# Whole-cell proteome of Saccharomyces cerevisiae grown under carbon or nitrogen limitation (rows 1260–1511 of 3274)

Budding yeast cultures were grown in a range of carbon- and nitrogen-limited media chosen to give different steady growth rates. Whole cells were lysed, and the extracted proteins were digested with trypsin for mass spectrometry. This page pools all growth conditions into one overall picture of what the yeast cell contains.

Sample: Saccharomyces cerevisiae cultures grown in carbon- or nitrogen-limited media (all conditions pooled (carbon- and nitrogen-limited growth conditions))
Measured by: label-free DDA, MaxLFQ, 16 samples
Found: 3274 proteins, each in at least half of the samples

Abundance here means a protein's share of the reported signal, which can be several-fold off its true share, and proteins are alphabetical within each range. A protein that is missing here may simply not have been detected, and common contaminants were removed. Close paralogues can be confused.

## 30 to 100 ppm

| Gene name | Protein |
| --- | --- |
| ACH1 | Acetyl-CoA hydrolase |
| ADD66 | Proteasome assembly chaperone 2 |
| AGE2 | ADP-ribosylation factor GTPase-activating protein effector protein 2 |
| ALG1 | Chitobiosyldiphosphodolichol beta-mannosyltransferase |
| ALG9 | Alpha-1,2-mannosyltransferase ALG9 |
| ANT1 | Peroxisomal adenine nucleotide transporter 1 |
| AOS1 | DNA damage tolerance protein RHC31 |
| ARD1 | N-terminal acetyltransferase A complex catalytic subunit ARD1 |
| ARP7 | Actin-related protein 7 |
| ATX1 | Copper chaperone ATX1 |
| AVT1 | Vacuolar amino acid transporter 1 |
| BDP1 | Transcription factor TFIIIB component B'' |
| BNA7 | Kynurenine formamidase |
| BOS1 | Protein transport protein BOS1 |
| BPL1 | Biotin--protein ligase |
| BUD27 | Bud site selection protein 27 |
| BUR6 | Negative cofactor 2 complex subunit alpha |
| CCC1 | Protein CCC1 |
| CCW14 | Covalently-linked cell wall protein 14 |
| CDC11 | Cell division control protein 11 |
| CDC12 | Cell division control protein 12 |
| CDC21 | Thymidylate synthase |
| CDC24 | Cell division control protein 24 |
| CIA1 | Cytosolic iron-sulfur protein assembly protein 1 |
| CIS3 | Cell wall mannoprotein CIS3 |
| CMP2 | Serine/threonine-protein phosphatase 2B catalytic subunit A2 |
| COX15 | Heme A synthase COX15 |
| COX17 | Cytochrome c oxidase copper chaperone |
| COX5A | Cytochrome c oxidase subunit 5A, mitochondrial |
| CPP1 | Lipid-anchored plasma membrane protein CPP1 |
| CSL4 | Exosome complex component CSL4 |
| CSM1 | Monopolin complex subunit CSM1 |
| CTF4 | DNA polymerase alpha-binding protein |
| CTR1 | Copper transport protein CTR1 |
| CWH43 | Protein CWH43 |
| DAL7 | Malate synthase 2 |
| DAP1 | Damage response protein 1 |
| DAP2 | Dipeptidyl aminopeptidase B |
| DOG2/DOG1 | 2-deoxyglucose-6-phosphate phosphatase 2 |
| DOS2 | Protein DOS2 |
| DPH6 | Diphthine--ammonia ligase |
| DPL1 | Sphingosine-1-phosphate lyase |
| DRS2 | Phospholipid-transporting ATPase DRS2 |
| DSE4 | Glucan endo-1,3-beta-D-glucosidase 1 |
| DUS3 | tRNA-dihydrouridine(47) synthase [NAD(P)(+)] |
| ECM29 | Proteasome component ECM29 |
| ECM38 | Glutathione hydrolase proenzyme |
| ELP6 | Elongator complex protein 6 |
| EMC5 | ER membrane protein complex subunit 5 |
| EMW1 | Essential for maintenance of the cell wall protein 1 |
| ENA1 | Sodium/potassium exporting P-type ATPase 1 |
| ENP1 | Essential nuclear protein 1 |
| ENT2 | Epsin-2 |
| ERG7 | Lanosterol synthase ERG7 |
| ERV25 | Endoplasmic reticulum vesicle protein 25 |
| ESC1 | Silent chromatin protein ESC1 |
| EUG1 | Protein disulfide-isomerase EUG1 |
| FAT1 | Very long-chain fatty acid transport protein |
| FDC1 | Ferulic acid decarboxylase 1 |
| FLC2 | Flavin carrier protein 2 |
| FMP42 | Protein FMP42 |
| FOL1 | Folic acid synthesis protein FOL1 |
| FSH1 | Family of serine hydrolases 1 |
| FSH2 | Family of serine hydrolases 2 |
| FTR1 | Plasma membrane iron permease |
| GCD1 | Translation initiation factor eIF2B subunit gamma |
| GCN20 | Protein GCN20 |
| GCV1 | Aminomethyltransferase, mitochondrial |
| GIM4 | Prefoldin subunit 2 |
| GLC3 | 1,4-alpha-glucan-branching enzyme |
| GLC8 | Protein GLC8 |
| GPA2 | Guanine nucleotide-binding protein alpha-2 subunit |
| GRE2 | NADPH-dependent methylglyoxal reductase GRE2 |
| GYP7 | GTPase-activating protein GYP7 |
| HAT1 | Histone acetyltransferase type B catalytic subunit |
| HFD1 | Fatty aldehyde dehydrogenase HFD1 |
| HPA3 | D-amino-acid N-acetyltransferase HPA3 |
| HSM3 | DNA mismatch repair protein HSM3 |
| HTZ1 | Histone H2A.Z |
| HXT1 | Low-affinity glucose transporter HXT1 |
| IKI3 | Elongator complex protein 1 |
| IMP4 | U3 small nucleolar ribonucleoprotein protein IMP4 |
| INM1 | Inositol monophosphatase 1 |
| IRR1 | Cohesin subunit SCC3 |
| ISN1 | IMP-specific 5'-nucleotidase 1 |
| ITR1 | Myo-inositol transporter 1 |
| KEL1 | Kelch repeat-containing protein 1 |
| KEX1 | Pheromone-processing carboxypeptidase KEX1 |
| KRE33 | RNA cytidine acetyltransferase |
| KRE9 | Cell wall synthesis protein KRE9 |
| KRI1 | Protein KRI1 |
| KTR3 | Probable mannosyltransferase KTR3 |
| KTR6 | Mannosyltransferase KTR6 |
| LAC1 | Ceramide synthase LAC1 |
| LHP1 | La protein homolog |
| MAP1 | Methionine aminopeptidase 1 |
| MCM5 | Minichromosome maintenance protein 5 |
| MCM6 | DNA replication licensing factor MCM6 |
| MEF1 | Elongation factor G, mitochondrial |
| MET12 | Methylenetetrahydrofolate reductase 1 |
| MET18 | DNA repair/transcription protein MET18/MMS19 |
| MIC60 | MICOS complex subunit MIC60 |
| MID2/MTL1 | Cell wall integrity sensor MID2 |
| MLC2 | Myosin light chain 2 |
| MMS2 | Ubiquitin-conjugating enzyme variant MMS2 |
| MNN11 | Probable alpha-1,6-mannosyltransferase MNN11 |
| MOG1 | Nuclear import protein MOG1 |
| MPM1 | Mitochondrial peculiar membrane protein 1 |
| MRPL20 | Large ribosomal subunit protein mL58 |
| MRPL40 | Large ribosomal subunit protein uL24m |
| MRT4 | Ribosome assembly factor MRT4 |
| MSS116 | ATP-dependent RNA helicase MSS116, mitochondrial |
| MUP1 | High-affinity methionine permease |
| MXR2 | Peptide methionine sulfoxide reductase 2 |
| NAM7 | ATP-dependent helicase NAM7 |
| NGR1 | Negative growth regulatory protein NGR1 |
| NIC96 | Nucleoporin NIC96 |
| NMA1 | Nicotinamide/nicotinic acid mononucleotide adenylyltransferase 1 |
| NMA111 | Pro-apoptotic serine protease NMA111 |
| NMD3 | 60S ribosomal export protein NMD3 |
| NMD5 | Nonsense-mediated mRNA decay protein 5 |
| NOP4 | Nucleolar protein 4 |
| NOP9 | Nucleolar protein 9 |
| NPL4 | Nuclear protein localization protein 4 |
| NSG2 | Protein NSG2 |
| NTH1 | Cytosolic neutral trehalase |
| NUC1 | Mitochondrial nuclease |
| NUP120 | Nucleoporin NUP120 |
| NUP133 | Nucleoporin NUP133 |
| NUP159 | Nucleoporin NUP159 |
| NUP84 | Nucleoporin NUP84 |
| NUP85 | Nucleoporin NUP85 |
| ORT1 | Mitochondrial ornithine transporter 1 |
| OST1 | Dolichyl-diphosphooligosaccharide--protein glycosyltransferase subunit 1 |
| PAM16 | Mitochondrial import inner membrane translocase subunit TIM16 |
| PDR16 | Phosphatidylinositol transfer protein PDR16 |
| PDS5 | Sister chromatid cohesion protein PDS5 |
| PEX14 | Peroxisomal membrane protein PEX14 |
| PEX30 | Peroxisomal membrane protein PEX30 |
| PHO86 | Inorganic phosphate transporter PHO86 |
| PIR1 | Cell wall mannoprotein PIR1 |
| PIS1 | CDP-diacylglycerol--inositol 3-phosphatidyltransferase |
| PMT4 | Dolichyl-phosphate-mannose--protein mannosyltransferase 4 |
| POL5 | rDNA transcriptional regulator POL5 |
| PRR1 | Serine/threonine-protein kinase PRR1 |
| PRX1 | Peroxiredoxin PRX1, mitochondrial |
| PSD1 | Phosphatidylserine decarboxylase proenzyme 1, mitochondrial |
| PTC1 | Protein phosphatase 2C homolog 1 |
| PTC7 | Protein phosphatase 2C homolog 7, mitochondrial |
| PWP2 | Periodic tryptophan protein 2 |
| QCR7 | Cytochrome b-c1 complex subunit 7, mitochondrial |
| RAM1 | Protein farnesyltransferase subunit beta |
| RBG1 | Ribosome-interacting GTPase 1 |
| RCL1 | rRNA processing protein RCL1 |
| RCN1 | Calcipressin-like protein |
| RCN2 | Regulator of calcineurin 2 |
| REB1 | DNA-binding protein REB1 |
| RET3 | Coatomer subunit zeta |
| RHO2 | GTP-binding protein RHO2 |
| RHO5 | GTP-binding protein RHO5 |
| RIM11 | Serine/threonine-protein kinase RIM11/MSD1 |
| RPD3 | Histone deacetylase RPD3 |
| RRB1 | Ribosome assembly protein RRB1 |
| RRP1 | Ribosomal RNA-processing protein 1 |
| RRP12 | Ribosomal RNA-processing protein 12 |
| RRP4 | Exosome complex component RRP4 |
| RRP42 | Exosome complex component RRP42 |
| RSC6 | Chromatin structure-remodeling complex protein RSC6 |
| RSN1 | Uncharacterized protein RSN1 |
| RTC3 | Restriction of telomere capping protein 3 |
| RTT102 | Regulator of Ty1 transposition protein 102 |
| RVS167 | Reduced viability upon starvation protein 167 |
| SAP190 | SIT4-associating protein SAP190 |
| SAS10 | Something about silencing protein 10 |
| SAS4 | Something about silencing protein 4 |
| SCM4 | Protein SCM4 |
| SDH2 | Succinate dehydrogenase [ubiquinone] iron-sulfur subunit, mitochondrial |
| SEC22 | Protein transport protein SEC22 |
| SEC62 | Translocation protein SEC62 |
| SER3 | D-3-phosphoglycerate dehydrogenase 1 |
| SFH1 | Chromatin structure-remodeling complex subunit SFH1 |
| SGN1 | RNA-binding protein SGN1 |
| SHS1 | Seventh homolog of septin 1 |
| SIN3 | Transcriptional regulatory protein SIN3 |
| SLK19 | Kinetochore protein SLK19 |
| SMI1 | Cell wall assembly regulator SMI1 |
| SNL1 | HSP70 co-chaperone SNL1 |
| SPA2 | Protein SPA2 |
| SPC2 | Signal peptidase complex subunit 2 |
| SPT6 | Transcription elongation factor SPT6 |
| SRM1 | Guanine nucleotide exchange factor SRM1 |
| SRP40 | Suppressor protein SRP40 |
| SSE2 | Heat shock protein homolog SSE2 |
| STR2 | Cystathionine gamma-synthase |
| SVP26 | Protein SVP26 |
| SWD1 | COMPASS component SWD1 |
| SWI3 | SWI/SNF complex subunit SWI3 |
| SYP1 | Suppressor of yeast profilin deletion |
| TAE1 | Alpha N-terminal protein methyltransferase 1 |
| TAF10 | SAGA complex/transcription factor TFIID complex subunit TAF10 |
| TCB1 | Tricalbin-1 |
| TCB2 | Tricalbin-2 |
| TCD2 | tRNA threonylcarbamoyladenosine dehydratase 2 |
| TFA1 | Transcription initiation factor IIE subunit alpha |
| TGL1 | Sterol esterase TGL1 |
| THI80 | Thiamine pyrophosphokinase |
| TIM17 | Mitochondrial import inner membrane translocase subunit TIM17 |
| TIP41 | Type 2A phosphatase activator TIP41 |
| TMA108 | Protein TMA108 |
| TMA20 | Translation machinery-associated protein 20 |
| TOM1 | E3 ubiquitin-protein ligase TOM1 |
| TPS3 | Trehalose synthase complex regulatory subunit TPS3 |
| TRM1 | tRNA (guanine(26)-N(2))-dimethyltransferase, mitochondrial |
| TRM8 | tRNA (guanine-N(7)-)-methyltransferase |
| TSR4 | 20S rRNA accumulation protein 4 |
| UBP12 | Ubiquitin carboxyl-terminal hydrolase 12 |
| UBP2 | Ubiquitin carboxyl-terminal hydrolase 2 |
| UBP6 | Ubiquitin carboxyl-terminal hydrolase 6 |
| UFD4 | Ubiquitin fusion degradation protein 4 |
| URB1 | Nucleolar pre-ribosomal-associated protein 1 |
| USO1 | Intracellular protein transport protein USO1 |
| UTP13 | U3 small nucleolar RNA-associated protein 13 |
| UTP15 | U3 small nucleolar RNA-associated protein 15 |
| UTP21 | U3 small nucleolar RNA-associated protein 21 |
| UTP22 | U3 small nucleolar RNA-associated protein 22 |
| UTP4 | U3 small nucleolar RNA-associated protein 4 |
| UTP5 | U3 small nucleolar RNA-associated protein 5 |
| VAN1 | Mannan polymerase I complex VAN1 subunit |
| VCX1 | Vacuolar calcium ion transporter |
| VID27 | Vacuolar import and degradation protein 27 |
| VIP1 | Inositol hexakisphosphate and diphosphoinositol-pentakisphosphate kinase |
| VPS28 | Vacuolar protein sorting-associated protein 28 |
| VPS4 | Vacuolar protein sorting-associated protein 4 |
| VRG4 | GDP-mannose transporter 1 |
| VSB1 | Vacuolar basic amino acid transporter VSB1 |
| VTA1 | Vacuolar protein sorting-associated protein VTA1 |
| XRN1 | 5'-3' exoribonuclease 1 |
| YAH1 | Adrenodoxin homolog, mitochondrial |
| YBR096W | Probable thioesterase YBR096W |
| YCK1 | Casein kinase I homolog 1 |
| YFH1 | Frataxin homolog, mitochondrial |
| YFR006W | Uncharacterized peptidase YFR006W |
| YGK1 | 5'-deoxynucleotidase YGK1 |
| YGL159W | Uncharacterized protein YGL159W |
| YHR138C | Uncharacterized protein YHR138C |
| YIL108W | Putative zinc metalloproteinase YIL108W |
| YJR142W | Uncharacterized protein YJR142W |
| YKR070W | Mitochondrial hydrolase YKR070W |
| YML079W | Uncharacterized protein YML079W |
| YPL067C | Uncharacterized protein YPL067C |
| YPQ1 | Vacuolar lysine transporter YPQ1 |
| YUH1 | Ubiquitin carboxyl-terminal hydrolase YUH1 |